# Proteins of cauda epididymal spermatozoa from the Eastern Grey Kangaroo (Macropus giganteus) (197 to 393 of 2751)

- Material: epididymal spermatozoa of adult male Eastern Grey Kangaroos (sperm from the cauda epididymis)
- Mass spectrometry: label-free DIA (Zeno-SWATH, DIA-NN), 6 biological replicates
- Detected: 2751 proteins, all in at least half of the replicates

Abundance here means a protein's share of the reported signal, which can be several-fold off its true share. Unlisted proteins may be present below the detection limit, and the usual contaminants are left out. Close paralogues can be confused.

| gene | accession | protein name | organism | share (%) |
| --- | --- | --- | --- | --- |
| YWHAQ | A0A4X2LJ04 | Tyrosine 3-monooxygenase/tryptophan 5-monooxygenase activation protein theta | Vombatus ursinus | 0.084 |
| PTGES3 | A0A4X2LZB2 | Prostaglandin E synthase 3 | Vombatus ursinus | 0.084 |
| OXCT1 | A0A6P5L175 | Succinyl-CoA:3-ketoacid-coenzyme A transferase | Phascolarctos cinereus | 0.083 |
| CALR | A0A6P5KYD2 | Calreticulin | Phascolarctos cinereus | 0.083 |
| SOD1 | A0A4X2K2S7 | Superoxide dismutase [Cu-Zn] | Vombatus ursinus | 0.082 |
| RAB1A | A0A4X2KXU6 | small monomeric GTPase | Vombatus ursinus | 0.082 |
| FKBP2 | A0A4X2K8G3 | peptidylprolyl isomerase | Vombatus ursinus | 0.082 |
| MDH1 | A0A4X2L6U2 | Malate dehydrogenase | Vombatus ursinus | 0.081 |
| FHL5 | A0A4X2KI24 | Four and a half LIM domains 5 | Vombatus ursinus | 0.081 |
| LYRM4 | A0A4X2K0T3 | LYR motif containing 4 | Vombatus ursinus | 0.081 |
| LOC110193114 | A0A6P5IGX0 | Very long-chain specific acyl-CoA dehydrogenase, mitochondrial | Phascolarctos cinereus | 0.08 |
| LOC110213584 | A0A6P5KV27 | glutathione transferase | Phascolarctos cinereus | 0.08 |
| CHDH | A0A4X2L422 | Choline dehydrogenase | Vombatus ursinus | 0.079 |
| CAND1 | A0A4X2M5R9 | Cullin associated and neddylation dissociated 1 | Vombatus ursinus | 0.079 |
| ABCB6 | A0A4X2JQA6 | ATP-binding cassette sub-family B member 6 | Vombatus ursinus | 0.079 |
| HSD17B10 | A0A4X2M159 | 3-hydroxyacyl-CoA dehydrogenase type-2 | Vombatus ursinus | 0.078 |
| SLC25A12 | A0A4X2LY34 | Solute carrier family 25 member 12 | Vombatus ursinus | 0.077 |
| LOC114047010 | A0A4X2LHU9 | Gelsolin | Vombatus ursinus | 0.077 |
| LOC114052323 | A0A4X2LE94 | Cytochrome b-c1 complex subunit 2, mitochondrial | Vombatus ursinus | 0.076 |
| RAN | A0A4X2K6L3 | GTP-binding nuclear protein Ran | Vombatus ursinus | 0.076 |
| NADSYN1 | A0A6P5J686 | Glutamine-dependent NAD(+) synthetase | Phascolarctos cinereus | 0.076 |
| SMPD2 | A0A6P5LZ84 | Sphingomyelin phosphodiesterase 2 | Phascolarctos cinereus | 0.076 |
| TPP2 | A0A4X2LNY5 | Tripeptidyl-peptidase 2 | Vombatus ursinus | 0.075 |
| LOC114029390 | A0A4X2LZF5 | Syntaxin-7 | Vombatus ursinus | 0.075 |
| PSMC5 | A0A4X2KNB9 | 26S proteasome regulatory subunit 8 | Vombatus ursinus | 0.075 |
| ALDH9A1 | A0A6P5JK59 | 4-trimethylaminobutyraldehyde dehydrogenase | Phascolarctos cinereus | 0.075 |
| UQCRFS1 | A0A4X2L3Y9 | Cytochrome b-c1 complex subunit Rieske, mitochondrial | Vombatus ursinus | 0.075 |
| NAXE | A0A4X2L441 | NAD(P)H-hydrate epimerase | Vombatus ursinus | 0.074 |
| ECI1 | A0A4X2KR97 | Enoyl-CoA delta isomerase 1, mitochondrial | Vombatus ursinus | 0.073 |
| NDUFS2 | A0A4X2LUG0 | NADH dehydrogenase [ubiquinone] iron-sulfur protein 2, mitochondrial | Vombatus ursinus | 0.073 |
| CMPK2 | A0A4X2KW34 | UMP-CMP kinase 2, mitochondrial | Vombatus ursinus | 0.072 |
| LOC110206774 | A0A6P5K3R1 | Pyruvate dehydrogenase E1 component subunit alpha | Phascolarctos cinereus | 0.072 |
| LAP3 | A0A4X2JUL5 | Cytosol aminopeptidase | Vombatus ursinus | 0.071 |
| SUCLG1 | A0A6P5IVV2 | Succinate--CoA ligase [ADP/GDP-forming] subunit alpha, mitochondrial | Phascolarctos cinereus | 0.07 |
| DNAJB11 | A0A4X2JTF3 | DnaJ homolog subfamily B member 11 | Vombatus ursinus | 0.07 |
| AUH | A0A6P5JMT8 | Methylglutaconyl-CoA hydratase, mitochondrial | Phascolarctos cinereus | 0.07 |
| CSNK2A1 | A0A6P5KL19 | Casein kinase II subunit alpha | Phascolarctos cinereus | 0.07 |
| PSMB1 | A0A4X2LX33 | Proteasome subunit beta | Vombatus ursinus | 0.069 |
| XPO7 | A0A4X2KK23 | Exportin 7 | Vombatus ursinus | 0.069 |
| PPIA | A0A6P5K3G0 | Peptidyl-prolyl cis-trans isomerase | Phascolarctos cinereus | 0.069 |
| PSMA4 | A0A4X2L545 | Proteasome subunit alpha type | Vombatus ursinus | 0.068 |
| ACADS | A0A6P5M573 | Short-chain specific acyl-CoA dehydrogenase, mitochondrial | Phascolarctos cinereus | 0.068 |
| UBA1 | A0A6P5JLV7 | Ubiquitin-like modifier-activating enzyme 1 | Phascolarctos cinereus | 0.068 |
| PDIA4 | A0A6P5JG06 | Protein disulfide-isomerase A4 | Phascolarctos cinereus | 0.067 |
| ELOB | A0A4X2JUG6 | Elongin-B | Vombatus ursinus | 0.067 |
| NDUFB4 | A0A4X2K3L6 | NADH dehydrogenase [ubiquinone] 1 beta subcomplex subunit 4 | Vombatus ursinus | 0.067 |
| LOC114025710 | A0A4X2KC38 | NADH dehydrogenase [ubiquinone] 1 alpha subcomplex subunit 10, mitochondrial | Vombatus ursinus | 0.067 |
| IMPA1 | A0A6P5KZL4 | Inositol-1-monophosphatase | Phascolarctos cinereus | 0.066 |
| PCYOX1 | A0A4X2KZY0 | Prenylcysteine oxidase 1 | Vombatus ursinus | 0.066 |
| HSPA8 | A0A6P5K599 | Heat shock cognate 71 kDa protein | Phascolarctos cinereus | 0.065 |
| ARF4 | A0A4X2K5D9 | ADP-ribosylation factor | Vombatus ursinus | 0.065 |
| NFS1 | A0A4X2LUK5 | Cysteine desulfurase | Vombatus ursinus | 0.065 |
| CA5B | A0A4X2LZU0 | Carbonic anhydrase | Vombatus ursinus | 0.064 |
| LOC114046439 | A0A4X2KKF2 | D-3-phosphoglycerate dehydrogenase | Vombatus ursinus | 0.064 |
| PMPCB | A0A4X2KWN3 | Mitochondrial-processing peptidase subunit beta | Vombatus ursinus | 0.064 |
| LIPE | A0A6P5LKZ7 | Hormone-sensitive lipase | Phascolarctos cinereus | 0.063 |
| VDAC3 | A0A6P5IWB3 | Non-selective voltage-gated ion channel VDAC3 | Phascolarctos cinereus | 0.063 |
| TMED10 | A0A4X2LP62 | Transmembrane p24 trafficking protein 10 | Vombatus ursinus | 0.063 |
| PDIA6 | A0A4X2LHB1 | Protein disulfide-isomerase A6 | Vombatus ursinus | 0.063 |
| DNAH17 | A0A6P5ISU7 | Dynein axonemal heavy chain 17 | Phascolarctos cinereus | 0.063 |
| ODF3 | A0A6P5JR57 | Outer dense fiber protein 3 | Phascolarctos cinereus | 0.062 |
| ATP1B3 | A0A4X2KQY9 | Sodium/potassium-transporting ATPase subunit beta | Vombatus ursinus | 0.062 |
| CSNK2B | A0A4X2K199 | Casein kinase II subunit beta | Vombatus ursinus | 0.062 |
| PFN1 | A0A4X2JRA2 | Profilin | Vombatus ursinus | 0.061 |
| CCT8 | A0A4X2KAV1 | T-complex protein 1 subunit theta | Vombatus ursinus | 0.061 |
| PSMB1 | A0A6P5J9A3 | Proteasome subunit beta | Phascolarctos cinereus | 0.061 |
| ME1 | A0A6P5IU18 | Malic enzyme | Phascolarctos cinereus | 0.061 |
| ATP5F1E | A0A4X2LJ29 | ATP synthase F1 subunit epsilon | Vombatus ursinus | 0.06 |
| RSPH9 | A0A6P5JMX0 | Radial spoke head protein 9 homolog | Phascolarctos cinereus | 0.06 |
| SPTBN1 | A0A6P5L0X6 | Spectrin beta chain | Phascolarctos cinereus | 0.06 |
| PRPS2 | A0A4X2LYW5 | Ribose-phosphate pyrophosphokinase 2 | Vombatus ursinus | 0.06 |
| PRDX1 | A0A6P5KE32 | Peroxiredoxin-1 | Phascolarctos cinereus | 0.06 |
| MS4A5 | A0A6P5JC33 | Membrane-spanning 4-domains subfamily A member 5 | Phascolarctos cinereus | 0.06 |
| LOC114047387 | A0A4X2LKX6 | Proteasome subunit beta | Vombatus ursinus | 0.06 |
| SRSF2 | A0A6P5ISQ1 | Serine/arginine-rich splicing factor 2 | Phascolarctos cinereus | 0.059 |
| A0A4X2K303 | A0A4X2K303 | Dynamin-type G domain-containing protein | Vombatus ursinus | 0.059 |
| TEKT2 | A0A6P5K287 | Tektin | Phascolarctos cinereus | 0.058 |
| NDUFB3 | A0A6P5IWW1 | NADH dehydrogenase [ubiquinone] 1 beta subcomplex subunit 3 | Phascolarctos cinereus | 0.058 |
| SYNGR2 | A0A4X2KWD0 | Synaptogyrin | Vombatus ursinus | 0.058 |
| ATP1A1 | A0A4X2KGK6 | Sodium/potassium-transporting ATPase subunit alpha | Vombatus ursinus | 0.057 |
| PTGES | A0A6P5JDT0 | Prostaglandin E synthase | Phascolarctos cinereus | 0.057 |
| PDK3 | A0A4X2KWA3 | Protein-serine/threonine kinase | Vombatus ursinus | 0.057 |
| CUNH9orf24 | A0A6P5IVN0 | Spermatid-specific manchette-related protein 1 isoform X1 | Phascolarctos cinereus | 0.057 |
| BCS1L | A0A4X2K0D8 | Mitochondrial chaperone BCS1 | Vombatus ursinus | 0.057 |
| PPP2R1A | A0A4X2KHI8 | Protein phosphatase 2 scaffold subunit Aalpha | Vombatus ursinus | 0.057 |
| PSMA1 | A0A4X2KDF5 | Proteasome subunit alpha type | Vombatus ursinus | 0.057 |
| UQCRQ | A0A4X2K5J0 | Cytochrome b-c1 complex subunit 8 | Vombatus ursinus | 0.056 |
| PGAM1 | A0A6P5LAM2 | Phosphoglycerate mutase | Phascolarctos cinereus | 0.056 |
| DBT | A0A6P5LC40 | Dihydrolipoamide acetyltransferase component of pyruvate dehydrogenase complex | Phascolarctos cinereus | 0.056 |
| SQOR | A0A6P5M8W6 | Sulfide:quinone oxidoreductase, mitochondrial | Phascolarctos cinereus | 0.056 |
| ABHD11 | A0A6P5LW55 | sn-1-specific diacylglycerol lipase ABHD11 | Phascolarctos cinereus | 0.056 |
| MPC1L | A0A6P5IKX7 | Mitochondrial pyruvate carrier | Phascolarctos cinereus | 0.056 |
| PPP4C | A0A6P5LUX6 | Serine/threonine-protein phosphatase | Phascolarctos cinereus | 0.056 |
| DNALI1 | A0A6P5K2E1 | Axonemal dynein light intermediate polypeptide 1 | Phascolarctos cinereus | 0.055 |
| CCT7 | A0A6P5LEY9 | T-complex protein 1 subunit eta | Phascolarctos cinereus | 0.055 |
| XPNPEP1 | A0A6P5KGQ7 | Xaa-Pro aminopeptidase 1 | Phascolarctos cinereus | 0.055 |
| AK3 | A0A6P5M168 | GTP:AMP phosphotransferase AK3, mitochondrial | Phascolarctos cinereus | 0.054 |
| HSP90B1 | A0A6P5JYX2 | Endoplasmin | Phascolarctos cinereus | 0.054 |
| TOE1 | A0A4X2LKG8 | Target of EGR1 protein 1 | Vombatus ursinus | 0.054 |
| LOC114031428 | A0A4X2LT15 | T-complex protein 1 subunit alpha | Vombatus ursinus | 0.054 |
| CPT1B | A0A4X2K700 | Carnitine O-palmitoyltransferase 1, muscle isoform | Vombatus ursinus | 0.053 |
| LOC110209798 | A0A6P5KHQ0 | Albumin | Phascolarctos cinereus | 0.053 |
| PRDX4 | A0A6P5KLQ3 | thioredoxin-dependent peroxiredoxin | Phascolarctos cinereus | 0.053 |
| HPRT1 | A0A6P5ITI4 | Hypoxanthine-guanine phosphoribosyltransferase | Phascolarctos cinereus | 0.053 |
| P4HA1 | A0A6P5LWW9 | Prolyl 4-hydroxylase subunit alpha-1 | Phascolarctos cinereus | 0.053 |
| RHOC | A0A4X2KFK0 | Ras homolog family member C | Vombatus ursinus | 0.053 |
| PSMA7 | A0A4X2LPU6 | Proteasome subunit alpha type | Vombatus ursinus | 0.053 |
| CCT4 | A0A6P5K6T4 | T-complex protein 1 subunit delta | Phascolarctos cinereus | 0.053 |
| GHITM | A0A6P5L3W2 | Growth hormone-inducible transmembrane protein | Phascolarctos cinereus | 0.052 |
| CMPK1 | A0A4X2LLT1 | UMP-CMP kinase | Vombatus ursinus | 0.052 |
| ATP5PD | A0A4X2L3M6 | ATP synthase peripheral stalk subunit d, mitochondrial | Vombatus ursinus | 0.052 |
| PGM3 | A0A6P5J3N4 | Phosphoacetylglucosamine mutase | Phascolarctos cinereus | 0.052 |
| CCT6A | A0A4X2K401 | Chaperonin containing TCP1 subunit 6B | Vombatus ursinus | 0.052 |
| PACRG | A0A6P5KCY6 | Parkin coregulated gene protein isoform X2 | Phascolarctos cinereus | 0.051 |
| DBI | A0A4X2KXR8 | Acyl-CoA-binding protein | Vombatus ursinus | 0.051 |
| MROH1 | A0A4X2MEH6 | Maestro heat like repeat family member 1 | Vombatus ursinus | 0.05 |
| ACSM3 | A0A6P5IG42 | medium-chain acyl-CoA ligase | Phascolarctos cinereus | 0.049 |
| PRDX3 | A0A6P5KE76 | Thioredoxin-dependent peroxide reductase, mitochondrial | Phascolarctos cinereus | 0.049 |
| ROMO1 | A0A4X2LSB2 | Reactive oxygen species modulator 1 | Vombatus ursinus | 0.049 |
| SEPT7 | A0A6P5IN36 | Septin | Phascolarctos cinereus | 0.049 |
| FDX2 | A0A4X2MDF7 | Ferredoxin-2, mitochondrial | Vombatus ursinus | 0.049 |
| NDUFV1 | A0A4X2M7R3 | NADH dehydrogenase [ubiquinone] flavoprotein 1, mitochondrial | Vombatus ursinus | 0.049 |
| LOC114033825 | A0A4X2KYH6 | Armadillo repeat containing 12 | Vombatus ursinus | 0.048 |
| ALDH4A1 | A0A6P5J3D5 | Multifunctional fusion protein | Phascolarctos cinereus | 0.048 |
| ATP6V1A | A0A4X2L2F9 | V-type proton ATPase catalytic subunit A | Vombatus ursinus | 0.048 |
| GLS | A0A6P5KXA9 | glutaminase | Phascolarctos cinereus | 0.048 |
| NDUFAB1 | A0A4X2LFX8 | Acyl carrier protein | Vombatus ursinus | 0.047 |
| MAN2C1 | A0A6P5L3P4 | alpha-mannosidase | Phascolarctos cinereus | 0.047 |
| LUM | A0A4X2LEE5 | Lumican | Vombatus ursinus | 0.047 |
| ERP44 | A0A6P5L0H9 | Endoplasmic reticulum resident protein 44 | Phascolarctos cinereus | 0.047 |
| DARS | A0A6P5MAA9 | Aspartate--tRNA ligase, cytoplasmic | Phascolarctos cinereus | 0.047 |
| LOC110193529 | A0A6P5IIW5 | medium-chain acyl-CoA ligase | Phascolarctos cinereus | 0.047 |
| UCHL3 | A0A6P5KQX9 | Ubiquitin carboxyl-terminal hydrolase | Phascolarctos cinereus | 0.047 |
| NDUFS1 | A0A4X2K3G3 | NADH-ubiquinone oxidoreductase 75 kDa subunit, mitochondrial | Vombatus ursinus | 0.047 |
| DNAH6 | A0A6P5IVW5 | Dynein heavy chain 6, axonemal | Phascolarctos cinereus | 0.047 |
| NDUFS4 | A0A4X2LUM6 | NADH dehydrogenase [ubiquinone] iron-sulfur protein 4, mitochondrial | Vombatus ursinus | 0.047 |
| PSMA6 | A0A4X2LRN0 | Proteasome subunit alpha type | Vombatus ursinus | 0.046 |
| CCT5 | A0A6P5LVC5 | T-complex protein 1 subunit epsilon | Phascolarctos cinereus | 0.046 |
| TSSK1B | A0A4X2LDX0 | non-specific serine/threonine protein kinase | Vombatus ursinus | 0.045 |
| CFAP77 | A0A4X2KV77 | Cilia and flagella associated protein 77 | Vombatus ursinus | 0.045 |
| DNAH2 | A0A4X2K5X6 | Dynein axonemal heavy chain 2 | Vombatus ursinus | 0.045 |
| PRDX2 | A0A4X2L5D4 | Peroxiredoxin-2 | Vombatus ursinus | 0.045 |
| WDR1 | A0A6P5KS21 | WD repeat-containing protein 1 | Phascolarctos cinereus | 0.044 |
| SLC25A11 | A0A4X2JRE5 | Mitochondrial 2-oxoglutarate/malate carrier protein | Vombatus ursinus | 0.044 |
| HAGH | A0A4X2KY59 | Hydroxyacylglutathione hydrolase, mitochondrial | Vombatus ursinus | 0.044 |
| IDH2 | A0A4X2KIG9 | Isocitrate dehydrogenase [NADP] | Vombatus ursinus | 0.044 |
| NDUFS3 | A0A4X2KLH1 | NADH dehydrogenase [ubiquinone] iron-sulfur protein 3, mitochondrial | Vombatus ursinus | 0.044 |
| LOC110204196 | A0A6P5JWC0 | Histone H1.4-like | Phascolarctos cinereus | 0.044 |
| TKT | A0A4X2L5Z7 | Transketolase | Vombatus ursinus | 0.044 |
| DNAH3 | A0A6P5IIT9 | Dynein axonemal heavy chain 3 | Phascolarctos cinereus | 0.044 |
| RRAS2 | A0A6P5LRK2 | Ras-related protein R-Ras2 isoform X1 | Phascolarctos cinereus | 0.044 |
| COPB2 | A0A4X2KI82 | Coatomer subunit beta' | Vombatus ursinus | 0.044 |
| LOC110199033 | A0A6P5J580 | Sodium-coupled neutral amino acid transporter 1-like | Phascolarctos cinereus | 0.043 |
| BDH1 | A0A4X2M3F1 | D-beta-hydroxybutyrate dehydrogenase, mitochondrial | Vombatus ursinus | 0.043 |
| COII | Q8W9C1 | Cytochrome c oxidase subunit 2 | Vombatus ursinus | 0.043 |
| NPEPL1 | A0A4X2LSY6 | Aminopeptidase like 1 | Vombatus ursinus | 0.043 |
| AKR1B1 | A0A4X2L6R5 | aldose reductase | Vombatus ursinus | 0.043 |
| LOC110197514 | A0A6P5J7X9 | Histone H2A | Phascolarctos cinereus | 0.043 |
| SPATA18 | A0A4X2KTF9 | Mitochondria-eating protein | Vombatus ursinus | 0.043 |
| GPD1 | A0A6P5IT09 | Glycerol-3-phosphate dehydrogenase [NAD(+)] | Phascolarctos cinereus | 0.042 |
| LOC114053410 | A0A4X2LJL0 | Mitochondrial nucleoid factor 1 | Vombatus ursinus | 0.042 |
| PPEF1 | A0A4X2JVA1 | Serine/threonine-protein phosphatase with EF-hands | Vombatus ursinus | 0.042 |
| NAPEPLD | A0A6P5K5D5 | N-acyl-phosphatidylethanolamine-hydrolyzing phospholipase D | Phascolarctos cinereus | 0.042 |
| MROH2B | A0A4X2JQI7 | Maestro heat like repeat family member 2B | Vombatus ursinus | 0.042 |
| PSMD5 | A0A6P5KPF0 | 26S proteasome non-ATPase regulatory subunit 5 | Phascolarctos cinereus | 0.042 |
| PSMA2 | A0A6P5INA5 | Proteasome subunit alpha type | Phascolarctos cinereus | 0.042 |
| BCAT2 | A0A6P5LS90 | Branched-chain-amino-acid aminotransferase | Phascolarctos cinereus | 0.042 |
| PPP3R1 | A0A4X2L467 | Protein phosphatase 3 regulatory subunit B, alpha | Vombatus ursinus | 0.042 |
| LOC114049903 | A0A4X2LJJ4 | Isoleucine--tRNA ligase, mitochondrial | Vombatus ursinus | 0.041 |
| LOC114046987 | A0A4X2KI33 | Prostaglandin G/H synthase 1 | Vombatus ursinus | 0.041 |
| RAB33B | A0A4X2MC60 | small monomeric GTPase | Vombatus ursinus | 0.041 |
| GPT | A0A6P5L5P7 | alanine transaminase | Phascolarctos cinereus | 0.041 |
| FAM166A | A0A6P5JT56 | Protein FAM166A isoform X2 | Phascolarctos cinereus | 0.041 |
| PC | A0A6P5INB6 | Pyruvate carboxylase | Phascolarctos cinereus | 0.041 |
| ACSM5 | A0A6P5IFP0 | medium-chain acyl-CoA ligase | Phascolarctos cinereus | 0.041 |
| TEKT3 | A0A6P5IJU7 | Tektin | Phascolarctos cinereus | 0.041 |
| PCCB | A0A6P5KAD5 | Propionyl-CoA carboxylase beta chain, mitochondrial | Phascolarctos cinereus | 0.041 |
| LOC110213757 | A0A6P5L2M4 | Uncharacterized protein C12orf60 homolog | Phascolarctos cinereus | 0.04 |
| PGD | A0A4X2M5E5 | 6-phosphogluconate dehydrogenase, decarboxylating | Vombatus ursinus | 0.04 |
| CRYZ | A0A4X2KYY0 | Crystallin zeta | Vombatus ursinus | 0.04 |
| SEPT12 | A0A6P5JLP3 | Septin-12 isoform X1 | Phascolarctos cinereus | 0.04 |
| TRAP1 | A0A4X2LM04 | Heat shock protein 75 kDa, mitochondrial | Vombatus ursinus | 0.04 |
| IVD | A0A6P5M936 | Isovaleryl-CoA dehydrogenase, mitochondrial | Phascolarctos cinereus | 0.04 |
| ALDH5A1 | A0A4X2JPM9 | Succinate-semialdehyde dehydrogenase | Vombatus ursinus | 0.04 |
| A0A4X2L789 | A0A4X2L789 | MYC binding protein | Vombatus ursinus | 0.04 |
| CUTC | A0A4X2L9J1 | Copper homeostasis protein cutC homolog | Vombatus ursinus | 0.04 |
| PGD | A0A6P5JFG1 | 6-phosphogluconate dehydrogenase, decarboxylating | Phascolarctos cinereus | 0.039 |
| ST13 | A0A4X2K143 | ST13 Hsp70 interacting protein | Vombatus ursinus | 0.039 |
| HK1 | A0A6P5J9K4 | hexokinase | Phascolarctos cinereus | 0.039 |
| LOC110194031 | A0A6P5IT70 | Tubulin alpha chain | Phascolarctos cinereus | 0.039 |
| LETM1 | A0A4X2M3M4 | Mitochondrial proton/calcium exchanger protein | Vombatus ursinus | 0.039 |
| ATP5MK | A0A4X2JP13 | ATP synthase membrane subunit DAPIT | Vombatus ursinus | 0.039 |
| CFAP52 | A0A6P5IV12 | Cilia- and flagella-associated protein 52 | Phascolarctos cinereus | 0.039 |
| CCT2 | A0A4X2K5T0 | T-complex protein 1 subunit beta | Vombatus ursinus | 0.039 |
| KRT8 | A0A6P5ITK0 | Keratin, type II cytoskeletal 8 | Phascolarctos cinereus | 0.039 |
| LOC114034511 | A0A4X2KQE8 | Mitochondrial dicarboxylate carrier | Vombatus ursinus | 0.039 |
| CUL3 | A0A4X2KHC6 | Cullin-3 | Vombatus ursinus | 0.038 |